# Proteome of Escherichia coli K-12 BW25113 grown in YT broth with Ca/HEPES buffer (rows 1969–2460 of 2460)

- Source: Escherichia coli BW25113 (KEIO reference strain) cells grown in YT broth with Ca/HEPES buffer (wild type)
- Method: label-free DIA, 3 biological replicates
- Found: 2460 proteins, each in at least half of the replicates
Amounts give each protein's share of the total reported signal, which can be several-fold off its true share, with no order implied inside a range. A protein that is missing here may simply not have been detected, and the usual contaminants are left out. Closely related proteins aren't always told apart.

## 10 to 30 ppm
- aaeR
- aer
- aes
- agaV
- araH
- argB
- argI
- aroF
- aroL
- ascG
- atoS
- barA
- bcr
- bcsE
- betA
- betT
- btuD
- btuF
- cadA
- cadC
- cbl
- cecR
- cfa
- chbF
- chbG
- cheB
- clsC
- cobU
- comR
- creB
- crfC
- csgF
- cspB
- cvrA
- cybB
- dacB
- dctR
- dcuC
- dcuS
- dgcE
- dinI
- dosP
- dpiA
- dsbD
- dusC
- ebgC
- ebgR
- epmA
- eutC
- evgS
- exuT
- fdhD
- feoB
- fepC
- fes
- fetA
- fetB
- fhuF
- fieF
- flgG
- flgM
- fliA
- fliF
- fliI
- fliM
- flk
- fsr
- ftsQ
- ftsW
- fucA
- gcvR
- ghxP
- glpG
- glsA2
- gluQ
- gntK
- gsiC
- gsiD
- hcaD
- hda
- hdeD
- hemW
- hha
- hisP
- hisQ
- hlyE
- hrpB
- hybA
- idnO
- ilvY
- insL1/insL2/insL3
- ispD
- kdpD
- lapA
- leuA
- leuD
- lit
- lplT
- lpxH
- lpxL
- lpxT
- lrhA
- macB
- malI
- malS
- malZ
- mcrB
- mdlA
- mdtA
- menE
- metAS
- metN
- moaD
- mobB
- modF
- mraZ
- mscM
- mtgA
- mutH
- mutY
- narV
- nei
- nlpC
- nrfA
- otnI
- paaC
- paaF
- paaH
- pabB
- paoA
- pbpC
- pdeL
- pdxA
- perM
- phoH
- pncA
- pncB
- pqqU
- preT
- proX
- prpR
- pspD
- psuG
- puuD
- pyrE
- qseB
- radD
- ratA
- rcsC
- rdsA
- recB
- recC
- recD
- recF
- relB
- rimK
- rnm
- rsmI
- rssB
- rsxC
- sanA
- sbcC
- sbcD
- sbmA
- sdaC
- selO
- selU
- speD
- sseB
- sstT
- sufA
- sutR
- syd
- tadA
- tap
- tatD
- tdcE
- thiD
- thrP
- trmO
- trpE
- truA
- ubiX
- uidA
- uxuR
- viaA
- vsr
- waaB
- waaO
- waaS
- waaY
- wecD
- wecF
- wzc
- xerC
- xerD
- xylR
- yacC
- yaeP
- yafO
- ybaV
- ybbP
- ybcL
- ybdF
- ybdG
- ybfE
- ybhA
- ybiA
- ybiO
- ybiW
- yceB
- ycfL
- ydbH
- ydcR
- ydcU
- ydcV
- yddE
- ydhJ
- ydjF
- ydjH
- ydjL
- ydjZ
- yeaE
- yeaR
- yecE
- yecF
- yefM
- yegD
- yegR
- yegU
- yegV
- yehD
- yeiE
- yejF
- yfbR
- yfcE
- yfeW
- yfhH
- yfiC
- yfiR
- ygcE
- ygdQ
- yhbP
- yhhT
- yibA
- yicN
- yidE
- yidQ
- yigZ
- yihM
- yiiS
- yjcE
- yjcZ
- yjdC
- yjhP
- yjiL
- ykgE
- ykgF
- ykgG
- ynaI
- ynfC
- yniB
- ynjD
- yqaB
- yqhC
- yqiB
- yraQ
- yrfG
- ytfR
- ytjB
- zapB
- zapD
- zntR

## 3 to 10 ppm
- aat
- abgA
- ada
- alkB
- allC
- allG
- alsE
- amiB
- ampG
- apbE
- arnC
- arnD
- aroM
- atl
- baeS
- bcsC
- bcsZ
- btsS
- caiB
- ccmH
- cdaR
- cheZ
- chiA
- coaD
- coaE
- cpxP
- creC
- cueR
- cusR
- cusS
- cyaA
- cynR
- ddpD
- ddpF
- decR
- dgcP
- dgcZ
- dhaR
- diaA
- digH
- dinD
- dsdX
- dusB
- ebgA
- exbD
- fecE
- feoA
- fhuD
- fimH
- fldB
- flgF
- flgI
- flhE
- fliG
- fliL
- fliO
- fliP
- fliZ
- gadW
- glpC
- glrK
- hcp
- hcxA
- hprS
- hyaA
- hypD
- iap
- idnK
- insH21/insH1/insH2/…
- intA
- intF
- intS
- kptA
- lhr
- livF
- lldP
- malX
- marR
- mazF
- mdlB
- mdtB
- mdtC
- melR
- metF
- mobA
- motA
- murJ
- murP
- murR
- nadA
- narQ
- nemR
- nikD
- nikE
- nirD
- nrdI
- opgE
- pdeA
- pdeC
- phoR
- pinR/pinQ
- preA
- pstA
- pstC
- qseC
- queG
- rbsR
- rcdA
- recX
- relE
- rfbX
- rhmA
- rlhA
- rlmC
- rnhB
- rnt
- rph
- rsmF
- rstA
- rtcA
- rutR
- sapB
- sdaB
- sgcQ
- shiA
- tatB
- tauD
- thiQ
- thpR
- tmcA
- trhO
- trkH
- ugpA
- waaP
- xylG
- Y-FGCZCont00113 (zz_FGCZCont0112_P02769_ALBU_BOVIN blastpHomologue_0.0)
- ybdL
- ycaL
- yccS
- yciG
- ycjN
- ycjQ
- ycjW
- ydeP
- ydiH
- ydjI
- yecM
- yedJ
- yeeY
- yejB
- yejL
- yfbS
- yfdC
- yfeR
- yfhG
- ygcP
- ygdG
- ygeW
- ygfA
- ygfB
- yghW
- ygiD
- ygiQ
- yhaK
- yhaV
- yhgE
- yhjC
- yiaO
- yicI
- yieK
- yihL
- yihS
- yihT
- yijO
- yjhG
- yjiE
- yjiR
- yneJ
- ynfL
- yobH
- yojI
- ypdE
- yphH
- yqeA
- yraN
- yrbL
- znuC
- zraR

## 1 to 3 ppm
- agaS
- ampH
- atoD
- casC
- ccmA
- dsbE
- eutQ
- flhA
- frc
- fryA
- fucK
- garP
- gudX
- hslJ
- livG
- mliC
- motB
- napH
- paaB
- paaE
- pqqL
- ubiV
- uhpT
- ycfS
- ychO
- yfdQ
- ygcU
- ygjP
- yihV
- yjhH
- yqhG